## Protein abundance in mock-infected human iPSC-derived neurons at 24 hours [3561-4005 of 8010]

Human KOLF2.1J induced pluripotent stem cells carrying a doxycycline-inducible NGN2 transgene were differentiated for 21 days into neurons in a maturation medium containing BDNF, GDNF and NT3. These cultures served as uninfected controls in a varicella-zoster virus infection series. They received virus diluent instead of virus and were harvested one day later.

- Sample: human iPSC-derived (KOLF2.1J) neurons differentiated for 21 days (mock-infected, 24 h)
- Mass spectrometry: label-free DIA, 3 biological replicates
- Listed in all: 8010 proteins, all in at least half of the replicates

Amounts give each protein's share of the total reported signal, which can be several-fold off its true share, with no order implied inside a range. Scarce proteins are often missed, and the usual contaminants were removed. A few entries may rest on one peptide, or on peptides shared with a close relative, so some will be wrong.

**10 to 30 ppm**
- ABCB10, ATP-binding cassette sub-family B member 10, mitochondrial [Q9NRK6]
- ABCD3, ATP-binding cassette sub-family D member 3 [P28288]
- ABHD17B, Alpha/beta hydrolase domain-containing protein 17B [Q5VST6]
- ABHD6, Monoacylglycerol lipase ABHD6 [Q9BV23]
- ABL1/ABL2, Tyrosine-protein kinase ABL1 [P00519]
- ACAP3, Arf-GAP with coiled-coil, ANK repeat and PH domain-containing protein 3 [Q96P50]
- ADAM22, Disintegrin and metalloproteinase domain-containing protein 22 [Q9P0K1]
- ADAM23, Disintegrin and metalloproteinase domain-containing protein 23 [O75077]
- ADCY8, Adenylate cyclase type 8 [P40145]
- ADCY9, Adenylate cyclase type 9 [O60503]
- ADGB, Androglobin [Q8N7X0]
- ADGRL1, Adhesion G protein-coupled receptor L1 [O94910]
- ADPGK, ADP-dependent glucokinase [Q9BRR6]
- ADSS1, Adenylosuccinate synthetase isozyme 1 [Q8N142]
- AGAP2, Arf-GAP with GTPase, ANK repeat and PH domain-containing protein 2 [Q99490]
- AIG1, Androgen-induced gene 1 protein [Q9NVV5]
- AK5, Adenylate kinase isoenzyme 5 [Q9Y6K8]
- ALDH16A1, Aldehyde dehydrogenase family 16 member A1 [Q8IZ83]
- ALG2, Alpha-1,3/1,6-mannosyltransferase ALG2 [Q9H553]
- ALKBH4, Alpha-ketoglutarate-dependent dioxygenase alkB homolog 4 [Q9NXW9]
- ALKBH5, RNA demethylase ALKBH5 [Q6P6C2]
- ANAPC4, Anaphase-promoting complex subunit 4 [Q9UJX5]
- ANAPC7, Anaphase-promoting complex subunit 7 [Q9UJX3]
- ANKIB1, Ankyrin repeat and IBR domain-containing protein 1 [Q9P2G1]
- ANKRD44/ANKRD28, Serine/threonine-protein phosphatase 6 regulatory ankyrin repeat subunit B [Q8N8A2]
- AP4E1, AP-4 complex subunit epsilon-1 [Q9UPM8]
- AP4S1, AP-4 complex subunit sigma-1 [Q9Y587]
- APBA2, Amyloid-beta A4 precursor protein-binding family A member 2 [Q99767]
- APC2, Adenomatous polyposis coli protein 2 [O95996]
- APLP1, Amyloid beta precursor like protein 1 [P51693]
- APOE, Apolipoprotein E [P02649]
- ARHGAP23, Rho GTPase-activating protein 23 [Q9P227]
- ARHGAP33, Rho GTPase-activating protein 33 [O14559]
- ARHGAP5, Rho GTPase-activating protein 5 [Q13017]
- ARHGEF10L, Rho guanine nucleotide exchange factor 10-like protein [Q9HCE6]
- ARL6, ADP-ribosylation factor-like protein 6 [Q9H0F7]
- AS3MT, Arsenite methyltransferase [Q9HBK9]
- ASCC2, Activating signal cointegrator 1 complex subunit 2 [Q9H1I8]
- ASCC3, Activating signal cointegrator 1 complex subunit 3 [Q8N3C0]
- ASL, Argininosuccinate lyase [P04424]
- ASPH, Aspartyl/asparaginyl beta-hydroxylase [Q12797]
- ATG9A, Autophagy-related protein 9A [Q7Z3C6]
- ATP5PF, ATP synthase peripheral stalk subunit F6, mitochondrial [P18859]
- ATRN, Attractin [O75882]
- ATXN2, Ataxin-2 [Q99700]
- AUP1, Lipid droplet-regulating VLDL assembly factor AUP1 [Q9Y679]
- AURKAIP1, Small ribosomal subunit protein mS38 [Q9NWT8]
- B3GALT6, Beta-1,3-galactosyltransferase 6 [Q96L58]
- B4GALNT1, Beta-1,4 N-acetylgalactosaminyltransferase 1 [Q00973]
- BACE1, Beta-secretase 1 [P56817]
- BACH2, Transcription regulator protein BACH2 [Q9BYV9]
- BCAP29, B-cell receptor-associated protein 29 [Q9UHQ4]
- BCAS3, BCAS3 microtubule associated cell migration factor [Q9H6U6]
- BMERB1, bMERB domain-containing protein 1 [Q96MC5]
- BRAP, BRCA1-associated protein [Q7Z569]
- BRI3BP, BRI3-binding protein [Q8WY22]
- BRINP3, BMP/retinoic acid-inducible neural-specific protein 3 [Q76B58]
- BYSL, Bystin [Q13895]
- C19orf12, Protein C19orf12 [Q9NSK7]
- C1orf198, Uncharacterized protein C1orf198 [Q9H425]
- C2orf69, Mitochondrial protein C2orf69 [Q8N8R5]
- CACNA1B, Voltage-dependent N-type calcium channel subunit alpha-1B [Q00975]
- CAPN7, Calpain-7 [Q9Y6W3]
- CAST, Calpastatin [P20810]
- CCDC127, Coiled-coil domain-containing protein 127 [Q96BQ5]
- CCDC93, Coiled-coil domain-containing protein 93 [Q567U6]
- CCNYL1, Cyclin-Y-like protein 1 [Q8N7R7]
- CD55, Complement decay-accelerating factor [P08174]
- CDC23, Cell division cycle protein 23 homolog [Q9UJX2]
- CDC73, Parafibromin [Q6P1J9]
- CDK11B/CDK11A, Cyclin-dependent kinase 11B [P21127]
- CDK12, Cyclin-dependent kinase 12 [Q9NYV4]
- CDK16, Cyclin-dependent kinase 16 [Q00536]
- CELF2, CUGBP Elav-like family member 2 [O95319]
- CELSR3, Cadherin EGF LAG seven-pass G-type receptor 3 [Q9NYQ7]
- CEMIP2, Cell surface hyaluronidase CEMIP2 [Q9UHN6]
- CEND1, Cell cycle exit and neuronal differentiation protein 1 [Q8N111]
- CEP170B, Centrosomal protein of 170 kDa protein B [Q9Y4F5]
- CHERP, Calcium homeostasis endoplasmic reticulum protein [Q8IWX8]
- CHRNA4, Neuronal acetylcholine receptor subunit alpha-4 [P43681]
- CLNS1A, Methylosome subunit pICln [P54105]
- CLTB, Clathrin light chain B [P09497]
- CNOT10, CCR4-NOT transcription complex subunit 10 [Q9H9A5]
- COASY, Bifunctional coenzyme A synthase [Q13057]
- COCH, Cochlin [O43405]
- COG3, Conserved oligomeric Golgi complex subunit 3 [Q96JB2]
- COMMD2, COMM domain-containing protein 2 [Q86X83]
- COMMD4, COMM domain-containing protein 4 [Q9H0A8]
- COMMD5, COMM domain-containing protein 5 [Q9GZQ3]
- COX17, Cytochrome c oxidase copper chaperone [Q14061]
- COX8A, Cytochrome c oxidase subunit 8A, mitochondrial [P10176]
- CPLX1, Complexin-1 [O14810]
- CPNE4, Copine-4 [Q96A23]
- CPNE7, Copine-7 [Q9UBL6]
- CPSF2, Cleavage and polyadenylation specificity factor subunit 2 [Q9P2I0]
- CPSF4, Cleavage and polyadenylation specificity factor subunit 4 [O95639]
- CPVL, Probable serine carboxypeptidase CPVL [Q9H3G5]
- CREB1/ATF1, Cyclic AMP-responsive element-binding protein 1 [P16220]
- CREG1, Protein CREG1 [O75629]
- CRNKL1, Crooked neck-like protein 1 [Q9BZJ0]
- CTNNA1, Catenin alpha-1 [P35221]
- CWC27, Spliceosome-associated protein CWC27 homolog [Q6UX04]
- D2HGDH, D-2-hydroxyglutarate dehydrogenase, mitochondrial [Q8N465]
- DACT3, Dapper homolog 3 [Q96B18]
- DAGLB, Diacylglycerol lipase-beta [Q8NCG7]
- DCK, Deoxycytidine kinase [P27707]
- DCP1A, mRNA-decapping enzyme 1A [Q9NPI6]
- DCUN1D5, DCN1-like protein 5 [Q9BTE7]
- DDRGK1, DDRGK domain-containing protein 1 [Q96HY6]
- DENND10/DENND10P1, DENN domain-containing protein 10 [Q8TCE6]
- DGLUCY, D-glutamate cyclase, mitochondrial [Q7Z3D6]
- DHRS7B, Dehydrogenase/reductase SDR family member 7B [Q6IAN0]
- DLG1, Disks large homolog 1 [Q12959]
- DLG5, Disks large homolog 5 [Q8TDM6]
- DNAJB2, DnaJ homolog subfamily B member 2 [P25686]
- DNAJB4, DnaJ homolog subfamily B member 4 [Q9UDY4]
- DNAJC5, DnaJ homolog subfamily C member 5 [Q9H3Z4]
- DNMT1, DNA (cytosine-5)-methyltransferase 1 [P26358]
- DNMT3A, DNA (cytosine-5)-methyltransferase 3A [Q9Y6K1]
- DNPEP, Aspartyl aminopeptidase [Q9ULA0]
- DPF3, Zinc finger protein DPF3 [Q92784]
- DYSF, Dysferlin [O75923]
- EBAG9, Receptor-binding cancer antigen expressed on SiSo cells [O00559]
- EBF3/EBF4/EBF1, Transcription factor COE3 [Q9H4W6]
- ECSIT, Evolutionarily conserved signaling intermediate in Toll pathway, mitochondrial [Q9BQ95]
- EFNB2, Ephrin-B2 [P52799]
- EIF4ENIF1, Eukaryotic translation initiation factor 4E transporter [Q9NRA8]
- ELOVL4, Very long chain fatty acid elongase 4 [Q9GZR5]
- EML6, Echinoderm microtubule-associated protein-like 6 [Q6ZMW3]
- EPN1, Epsin-1 [Q9Y6I3]
- ERG28, Ergosterol biosynthetic protein 28 homolog [Q9UKR5]
- EXTL2, Exostosin-like 2 [Q9UBQ6]
- EZR, Ezrin [P15311]
- FADS1, Acyl-CoA (8-3)-desaturase [O60427]
- FAM114A2, Protein FAM114A2 [Q9NRY5]
- FAM171B, Protein FAM171B [Q6P995]
- FAM98A, Protein FAM98A [Q8NCA5]
- FAT3, Protocadherin Fat 3 [Q8TDW7]
- FBXO30, F-box only protein 30 [Q8TB52]
- FER/FES, Tyrosine-protein kinase Fer [P16591]
- FKBP15, FK506-binding protein 15 [Q5T1M5]
- FLNB, Filamin-B [O75369]
- FNDC3A, Fibronectin type-III domain-containing protein 3A [Q9Y2H6]
- FOCAD, Focadhesin [Q5VW36]
- FUNDC2, FUN14 domain-containing protein 2 [Q9BWH2]
- GALNS, N-acetylgalactosamine-6-sulfatase [P34059]
- GCA, Grancalcin [P28676]
- GDAP2, Ganglioside-induced differentiation-associated protein 2 [Q9NXN4]
- GEMIN4, Gem-associated protein 4 [P57678]
- GK/GK3, Glycerol kinase [P32189]
- GLIPR2, Golgi-associated plant pathogenesis-related protein 1 [Q9H4G4]
- GM2A, Ganglioside GM2 activator [P17900]
- GNAL, Guanine nucleotide-binding protein G(olf) subunit alpha [P38405]
- GNB4, Guanine nucleotide-binding protein subunit beta-4 [Q9HAV0]
- GNL3, Guanine nucleotide-binding protein-like 3 [Q9BVP2]
- GOPC, Golgi-associated PDZ and coiled-coil motif-containing protein [Q9HD26]
- GOSR2, Golgi SNAP receptor complex member 2 [O14653]
- GPAT4, Glycerol-3-phosphate acyltransferase 4 [Q86UL3]
- GPR107, Protein GPR107 [Q5VW38]
- GPR89A/GPR89B, Golgi pH regulator A [B7ZAQ6]
- GPRASP2, G-protein coupled receptor-associated sorting protein 2 [Q96D09]
- GRIA4, Glutamate receptor 4 [P48058]
- GRID1, Glutamate receptor ionotropic, delta-1 [Q9ULK0]
- GTF2B, Transcription initiation factor IIB [Q00403]
- GTF3C5, General transcription factor 3C polypeptide 5 [Q9Y5Q8]
- GTPBP3, 5-taurinomethyluridine-[tRNA] synthase subunit GTPB3, mitochondrial [Q969Y2]
- GYG2, Glycogenin-2 [O15488]
- HDDC2, 5'-deoxynucleotidase HDDC2 [Q7Z4H3]
- HEATR1, HEAT repeat-containing protein 1 [Q9H583]
- HECTD1, E3 ubiquitin-protein ligase HECTD1 [Q9ULT8]
- HECW2, E3 ubiquitin-protein ligase HECW2 [Q9P2P5]
- HEXIM1, Protein HEXIM1 [O94992]
- HIF1AN, Hypoxia-inducible factor 1-alpha inhibitor [Q9NWT6]
- HLA-G, HLA class I histocompatibility antigen, alpha chain G [P17693]
- HMGCL, Hydroxymethylglutaryl-CoA lyase, mitochondrial [P35914]
- HMGN1, Non-histone chromosomal protein HMG-14 [P05114]
- HMGN4, High mobility group nucleosome-binding domain-containing protein 4 [O00479]
- HOMER3, Homer protein homolog 3 [Q9NSC5]
- HOOK3, Protein Hook homolog 3 [Q86VS8]
- HPF1, Histone PARylation factor 1 [Q9NWY4]
- HS1BP3, HCLS1-binding protein 3 [Q53T59]
- HSP90AA4P, Putative heat shock protein HSP 90-alpha A4 [Q58FG1]
- ICA1/ICA1L, Islet cell autoantigen 1 [Q05084]
- IGF1R, Insulin-like growth factor 1 receptor [P08069]
- IPO13, Importin-13 [O94829]
- IPO8, Importin-8 [O15397]
- IRF2BPL, Probable E3 ubiquitin-protein ligase IRF2BPL [Q9H1B7]
- JPT2, Jupiter microtubule associated homolog 2 [Q9H910]
- KCNA3/KCNA5/KCNA2/…, Potassium voltage-gated channel subfamily A member 3 [P22001]
- KIAA1549, UPF0606 protein KIAA1549 [Q9HCM3]
- KIRREL3, Kin of IRRE-like protein 3 [Q8IZU9]
- KLHL22, Kelch-like protein 22 [Q53GT1]
- KRT18, Keratin, type I cytoskeletal 18 [P05783]
- KYAT1, Kynurenine--oxoglutarate transaminase 1 [Q16773]
- LAMC1, Laminin subunit gamma-1 [P11047]
- LARP4B, La-related protein 4B [Q92615]
- LETMD1, LETM1 domain-containing protein 1 [Q6P1Q0]
- LGALS8, Galectin-8 [O00214]
- LHFPL2, LHFPL tetraspan subfamily member 2 protein [Q6ZUX7]
- LIMK1, LIM domain kinase 1 [P53667]
- LIMS1, LIM and senescent cell antigen-like-containing domain protein 1 [P48059]
- LPCAT3, Lysophospholipid acyltransferase 5 [Q6P1A2]
- LRCH1, Leucine-rich repeat and calponin homology domain-containing protein 1 [Q9Y2L9]
- LRFN1, Leucine-rich repeat and fibronectin type III domain-containing protein 1 [Q9P244]
- LRFN3, Leucine-rich repeat and fibronectin type-III domain-containing protein 3 [Q9BTN0]
- LRRC20, Leucine-rich repeat-containing protein 20 [Q8TCA0]
- LTN1, E3 ubiquitin-protein ligase listerin [O94822]
- MACO1, Macoilin [Q8N5G2]
- MAP3K7, Mitogen-activated protein kinase kinase kinase 7 [O43318]
- MAP7D2, MAP7 domain-containing protein 2 [Q96T17]
- MAPK8IP1, C-Jun-amino-terminal kinase-interacting protein 1 [Q9UQF2]
- MAPK9, Mitogen-activated protein kinase 9 [P45984]
- MARS2, Methionine--tRNA ligase, mitochondrial [Q96GW9]
- MCF2L, Guanine nucleotide exchange factor DBS [O15068]
- MDN1, Midasin [Q9NU22]
- MFAP1, Microfibrillar-associated protein 1 [P55081]
- MFN1, Mitofusin-1 [Q8IWA4]
- MIEN1, Migration and invasion enhancer 1 [Q9BRT3]
- MMP15, Matrix metalloproteinase-15 [P51511]
- MOCS3, Adenylyltransferase and sulfurtransferase MOCS3 [O95396]
- MORF4L1, Mortality factor 4-like protein 1 [Q9UBU8]
- MOSPD2, Motile sperm domain-containing protein 2 [Q8NHP6]
- MPP1, 55 kDa erythrocyte membrane protein [Q00013]
- MRAS, Ras-related protein M-Ras [O14807]
- MRE11, Double-strand break repair protein MRE11 [P49959]
- MRPL27, Large ribosomal subunit protein bL27m [Q9P0M9]
- MRPL48, Large ribosomal subunit protein mL48 [Q96GC5]
- MRPL57, Large ribosomal subunit protein mL63 [Q9BQC6]
- MRS2, Magnesium transporter MRS2 homolog, mitochondrial [Q9HD23]
- MT-CO3, Cytochrome c oxidase subunit 3 [P00414]
- MT-ND6, NADH-ubiquinone oxidoreductase chain 6 [P03923]
- MTIF2, Translation initiation factor IF-2, mitochondrial [P46199]
- MTMR3, Phosphatidylinositol-3,5-bisphosphate 3-phosphatase MTMR3 [Q13615]
- MTMR6, Phosphatidylinositol-3,5-bisphosphate 3-phosphatase MTMR6 [Q9Y217]
- MTR, Methionine synthase [Q99707]
- NCOA7, Nuclear receptor coactivator 7 [Q8NI08]
- NCS1, Neuronal calcium sensor 1 [P62166]
- NDUFV3, NADH dehydrogenase [ubiquinone] flavoprotein 3, mitochondrial [P56181]
- NEK1, Serine/threonine-protein kinase Nek1 [Q96PY6]
- NELFB, Negative elongation factor B [Q8WX92]
- NELFCD, Negative elongation factor C/D [Q8IXH7]
- NMD3, 60S ribosomal export protein NMD3 [Q96D46]
- NOP2, 28S rRNA (cytosine(4447)-C(5))-methyltransferase [P46087]
- NPC1, NPC intracellular cholesterol transporter 1 [O15118]
- NT5C3B, 7-methylguanosine phosphate-specific 5'-nucleotidase [Q969T7]
- NUMB, Protein numb homolog [P49757]
- NUP153, Nuclear pore complex protein Nup153 [P49790]
- NUP188, Nucleoporin NUP188 [Q5SRE5]
- NUP37, Nucleoporin Nup37 [Q8NFH4]
- NUP85, Nuclear pore complex protein Nup85 [Q9BW27]
- OS9, Protein OS-9 [Q13438]
- OSBPL2, Oxysterol-binding protein-related protein 2 [Q9H1P3]
- OSGEPL1, tRNA N6-adenosine threonylcarbamoyltransferase, mitochondrial [Q9H4B0]
- OVCA2, Esterase OVCA2 [Q8WZ82]
- P4HTM, Transmembrane prolyl 4-hydroxylase [Q9NXG6]
- PAAF1, Proteasomal ATPase-associated factor 1 [Q9BRP4]
- PAF1, RNA polymerase II-associated factor 1 homolog [Q8N7H5]
- PAK4, Serine/threonine-protein kinase PAK 4 [O96013]
- PAM16, Mitochondrial import inner membrane translocase subunit TIM16 [Q9Y3D7]
- PAPOLA, Poly(A) polymerase alpha [P51003]
- PBRM1, Protein polybromo-1 [Q86U86]
- PCDHB5, Protocadherin beta-5 [Q9Y5E4]
- PCNA, Proliferating cell nuclear antigen [P12004]
- PDE4D, 3',5'-cyclic-AMP phosphodiesterase 4D [Q08499]
- PDS5B, Sister chromatid cohesion protein PDS5 homolog B [Q9NTI5]
- PDZD8, PDZ domain-containing protein 8 [Q8NEN9]
- PELI2, E3 ubiquitin-protein ligase pellino homolog 2 [Q9HAT8]
- PES1, Pescadillo homolog [O00541]
- PFDN5, Prefoldin subunit 5 [Q99471]
- PFKFB4, 6-phosphofructo-2-kinase/fructose-2,6-bisphosphatase 4 [Q16877]
- PGBD5, PiggyBac transposable element-derived protein 5 [Q8N414]
- PGM2, Phosphopentomutase [Q96G03]
- PGRMC2, Membrane-associated progesterone receptor component 2 [O15173]
- PHAF1, Phagosome assembly factor 1 [Q9BSU1]
- PHLDB1, Pleckstrin homology-like domain family B member 1 [Q86UU1]
- PIK3C3, Phosphatidylinositol 3-kinase catalytic subunit type 3 [Q8NEB9]
- PIN4, Peptidyl-prolyl cis-trans isomerase NIMA-interacting 4 [Q9Y237]
- PLEKHA1, Pleckstrin homology domain-containing family A member 1 [Q9HB21]
- PLEKHA6, Pleckstrin homology domain-containing family A member 6 [Q9Y2H5]
- PLEKHA8, Pleckstrin homology domain-containing family A member 8 [Q96JA3]
- PLOD3, Multifunctional procollagen lysine hydroxylase and glycosyltransferase LH3 [O60568]
- PLXNB2, Plexin-B2 [O15031]
- PML, Protein PML [P29590]
- PNPLA4, Patatin-like phospholipase domain-containing protein 4 [P41247]
- POU3F2, POU domain, class 3, transcription factor 2 [P20265]
- PPP1R10, Serine/threonine-protein phosphatase 1 regulatory subunit 10 [Q96QC0]
- PPP1R3F, Protein phosphatase 1 regulatory subunit 3F [Q6ZSY5]
- PPP4R3A, Serine/threonine-protein phosphatase 4 regulatory subunit 3A [Q6IN85]
- PPP6R1, Serine/threonine-protein phosphatase 6 regulatory subunit 1 [Q9UPN7]
- PRICKLE2, Prickle-like protein 2 [Q7Z3G6]
- PRKAB2/PRKAB1, 5'-AMP-activated protein kinase subunit beta-2 [O43741]
- PRKCQ, Protein kinase C theta type [Q04759]
- PRKD3/PRKD2, Serine/threonine-protein kinase D3 [O94806]
- PRORP, Mitochondrial ribonuclease P catalytic subunit [O15091]
- PRR3, Proline-rich protein 3 [P79522]
- PSEN2, Presenilin-2 [P49810]
- PSMG1, Proteasome assembly chaperone 1 [O95456]
- PTGFRN, Prostaglandin F2 receptor negative regulator [Q9P2B2]
- PTGR3, Prostaglandin reductase 3 [Q8N4Q0]
- PTRH2, Peptidyl-tRNA hydrolase 2, mitochondrial [Q9Y3E5]
- PUS1, Pseudouridylate synthase 1 homolog [Q9Y606]
- PVR, Poliovirus receptor [P15151]
- QRICH1, Transcriptional regulator QRICH1 [Q2TAL8]
- RAB15, Ras-related protein Rab-15 [P59190]
- RABEPK, Rab9 effector protein with kelch motifs [Q7Z6M1]
- RABL2A/RABL2B, Rab-like protein 2A [Q9UBK7]
- RAD21, Double-strand-break repair protein rad21 homolog [O60216]
- RAD50, DNA repair protein RAD50 [Q92878]
- RANBP9, Ran-binding protein 9 [Q96S59]
- RAPGEF2, Rap guanine nucleotide exchange factor 2 [Q9Y4G8]
- RASAL2, Ras GTPase-activating protein nGAP [Q9UJF2]
- RBBP5, Retinoblastoma-binding protein 5 [Q15291]
- RBM15, RNA-binding protein 15 [Q96T37]
- RBM15B, Putative RNA-binding protein 15B [Q8NDT2]
- RBM22, Pre-mRNA-splicing factor RBM22 [Q9NW64]
- RBM42, RNA-binding protein 42 [Q9BTD8]
- RBSN, Rabenosyn-5 [Q9H1K0]
- RCC1L, RCC1-like G exchanging factor-like protein [Q96I51]
- RCHY1, RING finger and CHY zinc finger domain-containing protein 1 [Q96PM5]
- RETSAT, All-trans-retinol 13,14-reductase [Q6NUM9]
- RFT1, Man(5)GlcNAc(2)-PP-dolichol translocation protein RFT1 [Q96AA3]
- RGL2, Ral guanine nucleotide dissociation stimulator-like 2 [O15211]
- RGS3, Regulator of G-protein signaling 3 [P49796]
- RGS7, Regulator of G-protein signaling 7 [P49802]
- RIMOC1, RAB7A-interacting MON1-CCZ1 complex subunit 1 [A6NDU8]
- RNF114, E3 ubiquitin-protein ligase RNF114 [Q9Y508]
- RNF170, E3 ubiquitin-protein ligase RNF170 [Q96K19]
- RNF20, E3 ubiquitin-protein ligase BRE1A [Q5VTR2]
- RPS4Y1, Small ribosomal subunit protein eS4, Y isoform 1 [P22090]
- RPS6KA1, Ribosomal protein S6 kinase alpha-1 [Q15418]
- RRP1B, Ribosomal RNA processing protein 1 homolog B [Q14684]
- RRS1, Ribosome biogenesis regulatory protein homolog [Q15050]
- RSBN1, Lysine-specific demethylase 9 [Q5VWQ0]
- RTF1, RNA polymerase-associated protein RTF1 homolog [Q92541]
- RTN4IP1, NAD(P)H oxidoreductase RTN4IP1, mitochondrial [Q8WWV3]
- RTN4RL2, Reticulon-4 receptor-like 2 [Q86UN3]
- SAP30BP, SAP30-binding protein [Q9UHR5]
- SARDH, Sarcosine dehydrogenase, mitochondrial [Q9UL12]
- SCFD2, Sec1 family domain-containing protein 2 [Q8WU76]
- SCG3, Secretogranin-3 [Q8WXD2]
- SCLY, Selenocysteine lyase [Q96I15]
- SCO1, Protein SCO1 homolog, mitochondrial [O75880]
- SCO2, Protein SCO2 homolog, mitochondrial [O43819]
- SDK2, Protein sidekick-2 [Q58EX2]
- SEH1L, Nucleoporin SEH1 [Q96EE3]
- SEL1L, Protein sel-1 homolog 1 [Q9UBV2]
- SELENOF, Selenoprotein F [O60613]
- SELENOW, Selenoprotein W [P63302]
- SERPINB1, Leukocyte elastase inhibitor [P30740]
- SETMAR, Histone-lysine N-methyltransferase SETMAR [Q53H47]
- SEZ6L, Seizure 6-like protein [Q9BYH1]
- SH3KBP1, SH3 domain-containing kinase-binding protein 1 [Q96B97]
- SHC4/SHC1, SHC-transforming protein 4 [Q6S5L8]
- SLC1A1, Excitatory amino acid transporter 3 [P43005]
- SLC1A5, Neutral amino acid transporter B(0) [Q15758]
- SLC25A10, Mitochondrial dicarboxylate carrier [Q9UBX3]
- SLC25A15, Mitochondrial ornithine transporter 1 [Q9Y619]
- SLC25A17, Peroxisomal membrane protein PMP34 [O43808]
- SLC25A36, Solute carrier family 25 member 36 [Q96CQ1]
- SLC7A14, Solute carrier family 7 member 14 [Q8TBB6]
- SLC9A7, Sodium/hydrogen exchanger 7 [Q96T83]
- SLIT1, Slit homolog 1 protein [O75093]
- SMARCAD1, SWI/SNF-related matrix-associated actin-dependent regulator of chromatin subfamily A containing DEAD/H box 1 [Q9H4L7]
- SMG1, Serine/threonine-protein kinase SMG1 [Q96Q15]
- SMG9, Nonsense-mediated mRNA decay factor SMG9 [Q9H0W8]
- SMPD4, Sphingomyelin phosphodiesterase 4 [Q9NXE4]
- SNPH, Syntaphilin [O15079]
- SNX11, Sorting nexin-11 [Q9Y5W9]
- SORBS1, Sorbin and SH3 domain-containing protein 1 [Q9BX66]
- SPNS1, Protein spinster homolog 1 [Q9H2V7]
- SPOCK1, Testican-1 [Q08629]
- SPRYD7, SPRY domain-containing protein 7 [Q5W111]
- SPTLC1, Serine palmitoyltransferase 1 [O15269]
- SPTLC2, Serine palmitoyltransferase 2 [O15270]
- SREK1, Splicing regulatory glutamine/lysine-rich protein 1 [Q8WXA9]
- SSH2, Protein phosphatase Slingshot homolog 2 [Q76I76]
- STAMBP, STAM-binding protein [O95630]
- STARD10, START domain-containing protein 10 [Q9Y365]
- STARD3NL, STARD3 N-terminal-like protein [O95772]
- STMN4, Stathmin-4 [Q9H169]
- STXBP3, Syntaxin-binding protein 3 [O00186]
- STXBP5, Syntaxin-binding protein 5 [Q5T5C0]
- SUPT6H, Transcription elongation factor SPT6 [Q7KZ85]
- SV2C, Synaptic vesicle glycoprotein 2C [Q496J9]
- SYMPK, Symplekin [Q92797]
- SYNM, Synemin [O15061]
- SYT17, Synaptotagmin-17 [Q9BSW7]
- TAGLN2, Transgelin-2 [P37802]
- TARBP2, RISC-loading complex subunit TARBP2 [Q15633]
- TAX1BP3, Tax1-binding protein 3 [O14907]
- TBC1D10A, TBC1 domain family member 10A [Q9BXI6]
- TBC1D15, TBC1 domain family member 15 [Q8TC07]
- TBL2, Transducin beta-like protein 2 [Q9Y4P3]
- TDG, G/T mismatch-specific thymine DNA glycosylase [Q13569]
- TELO2, Telomere length regulation protein TEL2 homolog [Q9Y4R8]
- THOC2, THO complex subunit 2 [Q8NI27]
- TIMM22, Mitochondrial import inner membrane translocase subunit Tim22 [Q9Y584]
- TMED1, Transmembrane emp24 domain-containing protein 1 [Q13445]
- TMEM165, Putative divalent cation/proton antiporter TMEM165 [Q9HC07]
- TMEM169, Transmembrane protein 169 [Q96HH4]
- TMEM41B, Transmembrane protein 41B [Q5BJD5]
- TMTC3, Protein O-mannosyl-transferase TMTC3 [Q6ZXV5]
- TMTC4, Protein O-mannosyl-transferase TMTC4 [Q5T4D3]
- TOR1A, Torsin-1A [O14656]
- TPMT, Thiopurine S-methyltransferase [P51580]
- TPRKB, EKC/KEOPS complex subunit TPRKB [Q9Y3C4]
- TRAPPC10, Trafficking protein particle complex subunit 10 [P48553]
- TRAPPC11, Trafficking protein particle complex subunit 11 [Q7Z392]
- TRAPPC14, Trafficking protein particle complex subunit 14 [Q8WVR3]
- TRAPPC8, Trafficking protein particle complex subunit 8 [Q9Y2L5]
- TRIM21, E3 ubiquitin-protein ligase TRIM21 [P19474]
- TRIM32, E3 ubiquitin-protein ligase TRIM32 [Q13049]
- TRIM67/TRIM9, Tripartite motif-containing protein 67 [Q6ZTA4]
- TRIP12, E3 ubiquitin-protein ligase TRIP12 [Q14669]
- TRPV2, Transient receptor potential cation channel subfamily V member 2 [Q9Y5S1]
- TSNAX, Translin-associated protein X [Q99598]
- TSPAN14, Tetraspanin-14 [Q8NG11]
- TSPAN2, Tetraspanin-2 [O60636]
- TSPAN7, Tetraspanin-7 [P41732]
- TTC19, Tetratricopeptide repeat protein 19, mitochondrial [Q6DKK2]
- TTC39C, Tetratricopeptide repeat protein 39C [Q8N584]
- UBTD2, Ubiquitin domain-containing protein 2 [Q8WUN7]
- UBTF, Nucleolar transcription factor 1 [P17480]
- UCK1/UCK2, Uridine-cytidine kinase 1 [Q9HA47]
- UFSP2, Ufm1-specific protease 2 [Q9NUQ7]
- VPS35L, VPS35 endosomal protein-sorting factor-like [Q7Z3J2]
- VTI1A, Vesicle transport through interaction with t-SNAREs homolog 1A [Q96AJ9]
- VTI1B, Vesicle transport through interaction with t-SNAREs homolog 1B [Q9UEU0]
- WDR11, WD repeat-containing protein 11 [Q9BZH6]
- WDSUB1, WD repeat, SAM and U-box domain-containing protein 1 [Q8N9V3]
- WNK1, Serine/threonine-protein kinase WNK1 [Q9H4A3]
- XAB2, Pre-mRNA-splicing factor SYF1 [Q9HCS7]
- XIAP, E3 ubiquitin-protein ligase XIAP [P98170]
- XKR4, XK-related protein 4 [Q5GH76]
- YIPF3, Protein YIPF3 [Q9GZM5]
- YIPF4, Protein YIPF4 [Q9BSR8]
- ZC3H11A/ZC3H11B, Zinc finger CCCH domain-containing protein 11A [O75152]
- ZDHHC17, Palmitoyltransferase ZDHHC17 [Q8IUH5]
- ZFAND1, AN1-type zinc finger protein 1 [Q8TCF1]
- ZFPL1, Zinc finger protein-like 1 [O95159]
- ZMIZ1, Zinc finger MIZ domain-containing protein 1 [Q9ULJ6]
- ZMYM2, Zinc finger MYM-type protein 2 [Q9UBW7]
- ZMYM3, Zinc finger MYM-type protein 3 [Q14202]
- ZMYND8, MYND-type zinc finger-containing chromatin reader ZMYND8 [Q9ULU4]
- ZNF598, E3 ubiquitin-protein ligase ZNF598 [Q86UK7]